# Plasma metabolites of 129S1/SvImJ mice during acute Plasmodium chabaudi infection (1 to 344 of 688)

Female 129S1/SvImJ mice were infected with red blood cells carrying the rodent malaria parasite Plasmodium chabaudi. Plasma was collected by cardiac puncture from mice culled on successive days of acute infection, and the days were combined here. 129S1/SvImJ is one of eight genetically diverse inbred strains compared in the study, which differ in how severe malaria becomes in them. The parasite multiplies inside red blood cells, and the disease it causes brings anemia, weight loss and liver injury.

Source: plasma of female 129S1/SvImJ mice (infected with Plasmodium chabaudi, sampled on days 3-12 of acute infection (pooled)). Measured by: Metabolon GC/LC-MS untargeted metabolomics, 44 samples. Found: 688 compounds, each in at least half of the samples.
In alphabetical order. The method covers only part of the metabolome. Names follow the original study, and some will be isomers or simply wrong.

- 1,2,3-Benzenetriol sulfate
- 1,5-Anhydroglucitol
- 1-Carboxyethylisoleucine
- 1-Carboxyethylleucine
- 1-Carboxyethylphenylalanine
- 1-Carboxyethyltyrosine
- 1-Carboxyethylvaline
- 1-Methyl-4-imidazoleacetic acid
- 1-Methyl-5-imidazoleacetic acid
- 1-Methyladenosine
- 1-Methylhistamine
- 1-Methylhistidine
- 1-Methylinosine
- 1-Methylnicotinamide
- 1-Pyrroline-5-carboxylic acid
- 1-Ribosylimidazoleacetic acid (tentative)
- 12,13-DiHOME
- 12-HEPE
- 12-HETE
- 12-HHTrE
- 13-HODE or 9-HODE
- 14-HDoHE or 17-HDoHE
- 16-Hydroxypalmitic acid
- 18-Methylnonadecanoic acid
- 2'-Deoxycytidine
- 2'-Deoxyuridine
- 2'-O-Methylcytidine
- 2'-O-Methyluridine
- 2,3-Dihydroxy-5-methylthio-4-pentenoic acid (tentative)
- 2,3-Dihydroxyisovaleric acid
- 2,6-Dihydroxybenzoic acid
- 2,8-Quinolinediol sulfate
- 2-(4-Hydroxyphenyl)propionic acid
- 2-Aminoadipic acid
- 2-Aminoheptanoic acid
- 2-Aminooctanoic acid
- 2-Aminophenol sulfate
- 2-Butenoylglycine
- 2-Hydroxy-3-methylvaleric acid
- 2-Hydroxyadipic acid
- 2-Hydroxybutyric acid or 2-Hydroxyisobutyric acid
- 2-Hydroxydecanoic acid
- 2-Hydroxyglutaric acid
- 2-Hydroxyisocaproic acid
- 2-Hydroxyisovaleric acid
- 2-Hydroxylauric acid
- 2-Hydroxyoctanoic acid
- 2-Hydroxypalmitic acid
- 2-Hydroxyphenylacetic acid
- 2-Hydroxystearic acid
- 2-Isopropylmalic acid
- 2-Methylbutyrylglycine
- 2-Oxindole-3-acetic acid
- 2-Oxoarginine (tentative)
- 2-Oxoglutaric acid
- 2S,3R-Dihydroxybutyric acid
- 3,4-Dihydroxybutyric acid
- 3-(3-Hydroxyphenyl)propionic acid
- 3-(3-Hydroxyphenyl)propionic acid sulfate
- 3-(4-Hydroxyphenyl)lactic acid
- 3-(4-Hydroxyphenyl)propionic acid
- 3-Acetylphenol sulfate
- 3-Hydroxy-2-ethylpropionic acid
- 3-Hydroxy-3-methylglutaric acid
- 3-Hydroxyadipic acid (tentative)
- 3-Hydroxybutyric acid
- 3-Hydroxycinnamic acid sulfate
- 3-Hydroxydecanoic acid
- 3-Hydroxydodecanoic acid
- 3-Hydroxyhexanoic acid
- 3-Hydroxyhexanoylcarnitine
- 3-Hydroxyisobutyric acid
- 3-Hydroxyisovaleric acid
- 3-Hydroxyoctanoic acid
- 3-Hydroxyoleic acid (tentative)
- 3-Hydroxypropylmercapturic acid
- 3-Hydroxysebacic acid
- 3-Hydroxystearic acid
- 3-Hydroxytetradecanoic acid
- 3-Methoxytyrosine
- 3-Methyl-2-oxobutanoic acid
- 3-Methyl-2-oxopentanoic acid
- 3-Methyladipic acid
- 3-Methylcrotonylglycine
- 3-Methylglutaconic acid
- 3-Methylhistidine
- 3-Phosphoglyceric acid
- 3-Ureidoisobutyric acid
- 3-Ureidopropionic acid
- 4-Acetamidobutanoic acid
- 4-Guanidinobutanoic acid
- 4-Hydroxybenzaldehyde
- 4-Hydroxybutyric acid
- 4-Hydroxycinnamic acid
- 4-Hydroxycinnamic acid sulfate
- 4-Hydroxyhippuric acid
- 4-Hydroxyphenylacetic acid
- 4-Hydroxyphenylacetic acid sulfate
- 4-Hydroxyphenylpyruvic acid
- 4-Methoxyphenol sulfate
- 4-Methyl-2-oxopentanoic acid
- 4-Methylcatechol sulfate
- 4-Methylhexanoylglycine
- 4-Pyridoxic acid
- 4-Vinylphenol sulfate
- 5'-Methylthioadenosine
- 5,6-Dihydrouracil
- 5,6-Dihydrouridine
- 5-Hydroxyhexanoic acid
- 5-Hydroxyindoleacetic acid
- 5-Hydroxylysine
- 5-Methyl-2'-deoxycytidine
- 5-Methylcytidine
- 5-Methyluridine
- 6-Hydroxyindole sulfate
- 7-Ketodeoxycholic acid
- 7-Methylguanine
- 7alpha-Hydroxy-3-oxo-4-cholestenoic acid
- 9,10-DiHOME
- Adenine
- Adenosine
- Adipic acid
- ADMA or SDMA
- ADP-ribose
- Alanine
- Allantoin
- alpha-Ketoglutaramate (tentative)
- alpha-Tocopherol
- AMP
- Anserine
- Arabinose
- Arabitol or Xylitol
- Arabonic acid or Xylonic acid
- Arachidonic acid
- Arginine
- Argininic acid (tentative)
- Asparagine
- Aspartic acid
- Azelaic acid
- Benzoic acid
- beta-Muricholic acid
- beta-Sitosterol
- Betaine
- Bilirubin
- Bilirubin (tentative)
- Biliverdin
- Biopterin
- Butyrylglycine
- C-Glycosyltryptophan
- Caffeic acid sulfate
- cAMP
- Campesterol
- CAR 10:0
- CAR 10:1
- CAR 12:0
- CAR 12:1
- CAR 14:0
- CAR 14:1 (tentative)
- CAR 15:0 (tentative)
- CAR 16:0
- CAR 16:0;OH
- CAR 16:1 (tentative)
- CAR 17:0 (tentative)
- CAR 18:0
- CAR 18:1
- CAR 18:1;DC (tentative)
- CAR 18:1;OH
- CAR 18:2 (tentative)
- CAR 18:3 (tentative)
- CAR 20:0 (tentative)
- CAR 20:1 (tentative)
- CAR 20:2 (tentative)
- CAR 20:3 (tentative)
- CAR 20:4
- CAR 22:0 (tentative)
- CAR 22:1 (tentative)
- CAR 24:0 (tentative)
- CAR 24:1 (tentative)
- CAR 2:0
- CAR 3:0
- CAR 3:0;DC
- CAR 4:0
- CAR 4:0;OH
- CAR 5:0
- CAR 5:0;DC
- CAR 6:0
- CAR 6:0;DC
- CAR 6:0;OH
- CAR 8:0
- CAR 8:0;DC
- Carboxyethyl-GABA
- Carnitine
- Carnosine
- Carotene diol
- Catechol sulfate
- Cer 17:1;O2/16:0 (tentative)
- Cer 18:0;O2/16:0
- Cer 18:1;O2/16:0
- Cer 18:1;O2/17:0 (tentative)
- Cer 18:1;O2/18:0 (tentative)
- Cer 18:1;O2/24:2 (tentative)
- Cer 18:2;O2/22:0 (tentative)
- Cer 38:1;O2 (tentative)
- Cer 40:2;O2 (tentative)
- Cholest-4-en-3-one
- Cholesterol
- Cholic acid
- Choline
- Citric acid
- Citrulline
- CMPF (tentative)
- Corticosterone
- Creatine
- Creatinine
- Cystathionine
- Cysteine
- Cysteine-glutathione disulfide
- Cystine
- Cytidine
- Cytosine
- Daidzein
- Daidzein 7-O-glucuronide
- Daidzein sulfate
- Deoxycarnitine
- Deoxycholic acid
- DG 14:0_18:1 or DG 16:0_16:1 (tentative)
- DG 16:0_18:1 (tentative)
- DG 16:0_18:2 (tentative)
- DG 16:0_18:3 (tentative)
- DG 16:0_20:4 (tentative)
- DG 16:1_18:2 (tentative)
- DG 16:1_18:2 or DG 16:0_18:3 (tentative)
- DG 16:1_20:4 (tentative)
- DG 18:0/20:4 (tentative)
- DG 18:0_18:2 (tentative)
- DG 18:1_18:1 (tentative)
- DG 18:1_18:2
- DG 18:1_20:4 (tentative)
- DG 18:2_18:2 (tentative)
- DG 18:2_18:3 (tentative)
- DG 18:2_20:4 (tentative)
- DG 18:2_22:6 (tentative)
- DHA
- Dihydrobiopterin
- Dihydrocaffeic acid sulfate
- Dihydroferulic acid sulfate
- Dihydroorotic acid
- Dihydrothymine
- Dimethyl sulfone
- Dimethylglycine
- Docosanedioic acid
- Dodecanedioic acid
- Dopamine 3-O-sulfate
- Ectoine
- Eicosanedioic acid
- EPA
- Equol glucuronide
- Equol sulfate
- Ergothioneine
- Erythritol
- Erythronic acid (tentative)
- Ethylmalonic acid
- FA 10:0
- FA 10:1 (tentative)
- FA 11:1
- FA 12:0
- FA 12:2 (tentative)
- FA 14:1
- FA 14:2 (tentative)
- FA 16:1;DC (tentative)
- FA 16:2
- FA 17:0
- FA 17:1
- FA 18:3
- FA 19:0
- FA 19:1
- FA 20:0
- FA 20:1
- FA 20:2
- FA 20:3
- FA 22:1
- FA 22:2
- FA 22:3
- FA 22:4
- FA 22:5
- FA 24:6
- FA 6:0
- FA 7:1;DC (tentative)
- FA 8:0
- FAD
- Ferulic acid
- Ferulic acid 4-sulfate
- Formiminoglutamic acid
- Fructose
- Fumaric acid
- Galactonic acid
- gamma-Glutamylalanine
- gamma-Glutamylcitrulline (tentative)
- gamma-Glutamylglutamic acid
- gamma-Glutamylglutamine
- gamma-Glutamylglycine
- gamma-Glutamylhistidine
- gamma-Glutamylisoleucine (tentative)
- gamma-Glutamylleucine
- gamma-Glutamyllysine
- gamma-Glutamylmethionine
- gamma-Glutamylphenylalanine
- gamma-Glutamylthreonine
- gamma-Glutamyltryptophan
- gamma-Glutamyltyrosine
- gamma-Glutamylvaline
- gamma-Tocopherol or beta-Tocopherol
- Genistein
- Genistein glucuronide (tentative)
- Genistein sulfate (tentative)
- Gentisic acid
- Gluconic acid
- Glucose
- Glucuronic acid
- Glutamic acid
- Glutamine
- Glutaric acid
- Glutathione disulfide
- Glyceric acid
- Glycerol
- Glycerol 3-phosphate
- Glycerophosphocholine
- Glycerophosphoethanolamine
- Glycerophosphoglycerol
- Glycine
- Glycitein sulfate
- Glycolic acid
- Guaiacol sulfate
- Guanidoacetic acid
- Guanosine
- Gulonic acid (tentative)
- Heme
- Hercynine (tentative)
- Hexadecanedioic acid
- Hexanoylglycine
- HexCer 18:1;O2/16:0
- HexCer 18:1;O2/18:0
- HexCer 18:1;O2/24:1 (tentative)
- HexCer 38:1;O2 (tentative)

The list covers heme, bilirubin and biliverdin, which are products of red-cell breakdown, and itaconic acid, a metabolite that activated immune cells make. Soy isoflavones and their conjugates such as genistein and equol sulfate come from the soy-based chow. Gut microbial products such as indoxyl sulfate and p-cresol sulfate are also detected. Because early and peak-infection days are pooled, the list mixes mild and severe disease states.